ILF3 (Interleukin enhancer binding factor 3), Sus scrofa [K7GL83]

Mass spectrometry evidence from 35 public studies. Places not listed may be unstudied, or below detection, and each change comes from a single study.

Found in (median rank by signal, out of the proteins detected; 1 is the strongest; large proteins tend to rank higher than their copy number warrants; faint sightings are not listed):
- pancreatic ductal organoids: #170 of 8300 (1 study)
- peripheral blood mononuclear cells: #110 of 2800 (1 study)
- IPEC-J2 cells: #100 of 2000 (1 study)
- granulosa cells: #170 of 3700 (2 studies, 120 to 220)
- airway leukocytes: #140 of 2400 (1 study)
- bladder urothelium: #63 of 490 (1 study)
- IPEC-J2 cells (Sus scrofa with Salmonella enterica): #130 of 2100 (1 study)
- endometrium: #220 of 5100 (1 study)
- cecum: #210 of 3500 (1 study)
- anterior pituitary cells: #290 of 6400 (1 study)
- duodenum: #270 of 3500 (1 study)
- lung: #310 of 4200 (2 studies, 300 to 310)
- ileum: #290 of 3300 (1 study)
- pancreas: #410 of 6500 (2 studies, 340 to 470)
- lung lower lobe: #290 of 3200 (1 study)
- proximal colon: #310 of 3500 (1 study)
- lung upper lobe: #300 of 2900 (1 study)
- breast: #260 of 2200 (1 study)
- longissimus dorsi muscle: #490 of 5100 (1 study)
- glomerulus: #260 of 1400 (1 study)
- jejunum: #420 of 3500 (1 study)
- left atrium: #520 of 5200 (1 study)
- right atrium: #520 of 5200 (1 study)
- distal colon: #430 of 3200 (1 study)
- left ventricle: #540 of 5000 (1 study)
- right ventricle: #580 of 5000 (1 study)
- kidney: #480 of 3300 (1 study)
- stomach pylorus: #540 of 3000 (1 study)
- lung: #710 of 4600 (1 study)
- liver: #670 of 3700 (2 studies, 480 to 870)
- caudate nucleus: #860 of 5100 (1 study)
- small intestine submucosa: #470 of 1300 (1 study)
- jejunum: #480 of 1300 (1 study)
- cerebral cortex: #900 of 4600 (1 study)
- jejunum (Sus scrofa domesticus with Porcine epidemic diarrhea virus): #470 of 1300 (1 study)
- artery: #620 of 2100 (1 study)
- pituitary gland: #1200 of 6400 (1 study)
- vocal fold: #690 of 1600 (1 study)
- heart left ventricle: #860 of 2400 (2 studies, 810 to 910)
- oocytes: #750 of 1700 (1 study)
- heart: #700 of 1400 (1 study)
- skeletal muscle: #1100 of 3000 (1 study)
- stomach fundus: #1100 of 2400 (1 study)
- fermented sausage (Sus scrofa with Lactococcus lactis): #1000 of 1900 (1 study)
- heart: #1400 of 2400 (1 study)

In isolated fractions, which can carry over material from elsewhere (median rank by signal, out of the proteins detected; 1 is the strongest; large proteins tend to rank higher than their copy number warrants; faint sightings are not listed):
- artery, decellularized extracellular matrix: #370 of 2400 (1 study)
- kidney, cytosol: #380 of 1600 (1 study)

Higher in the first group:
- blood plasma of female Yorkshire pigs depleted of abundant proteins, 36 h into the experiment; abdominal sepsis with early APRV vs sham laparotomy: 2.7-fold (n=4)

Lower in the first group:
- longissimus dorsi muscle of large-body Lijiang pigs; 6 months vs 0 months old, large-body Lijiang pigs: 2.7-fold (n=3)
- longissimus dorsi muscle of small-body Lijiang pigs; 6 months vs 0 months old, small-body Lijiang pigs: 2.1-fold (n=3)